**PCDH20 (Protocadherin-20), Homo sapiens**

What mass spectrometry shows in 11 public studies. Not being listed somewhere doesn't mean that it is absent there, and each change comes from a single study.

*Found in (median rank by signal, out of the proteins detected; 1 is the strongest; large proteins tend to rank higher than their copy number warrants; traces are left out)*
U251 cells — no. 1800 of 5400 (1 study)
92-1 cells — no. 1400 of 2900 (1 study)
cardiac organoids — no. 3700 of 6600 (1 study)
prostate cancer cells — no. 6500 of 9600 (1 study)

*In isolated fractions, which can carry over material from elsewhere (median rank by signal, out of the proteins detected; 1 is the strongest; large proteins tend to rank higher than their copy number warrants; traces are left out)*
HEK293 cells, culture medium — no. 190 of 1300 (1 study)
HEK293T cells, culture medium — no. 300 of 1600 (1 study)

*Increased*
secreted proteins in conditioned medium of cultured human cells | STM METTL3 inhibitor vs DMSO | 1.7-fold (n=4)
human U251 glioblastoma cells | 1 µM L41 (72 h) vs untreated | 2-fold (n=3)
human U251 glioblastoma cells | 10 µM L41 (72 h) vs untreated | 1.8-fold (n=3)
human U251 glioblastoma cells | 1 µM ALGERNON (72 h) vs untreated | 1.8-fold (n=3)

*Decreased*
serum-free culture medium of human MDA-MB-231 breast cancer cells | palbociclib (7 days) vs DMSO | 1.7-fold (n=3)
human MEL202 uveal melanoma cells with SF3B1 R625G mutation | talazoparib (50 nM, 48 h) vs DMSO | 1.5-fold (n=3)

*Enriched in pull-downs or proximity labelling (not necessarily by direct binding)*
anti-FLAG pull-downs from human 293FT cells | FLAG-SPSB1 pull-down vs empty vector pull-down | quantified only in SPSB1 bait (n=4)
Strep pull-downs from human HEK293T cells | Strep-Nsp8 (with Nsp7) pull-down vs mock-transfected control pull-down | quantified only in Strep-Nsp8 with Nsp7 (n=3)